PE 44:6

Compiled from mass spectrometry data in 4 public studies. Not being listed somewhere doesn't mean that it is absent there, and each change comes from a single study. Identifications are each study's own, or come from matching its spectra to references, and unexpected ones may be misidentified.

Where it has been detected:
• brain (Mus musculus) | 1 study
• liver (Mus musculus) | 1 study
• cultured cells (Trypanosoma brucei brucei) | 1 study

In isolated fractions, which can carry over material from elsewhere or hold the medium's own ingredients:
• skeletal muscle, mitochondria (Mus musculus) | 1 study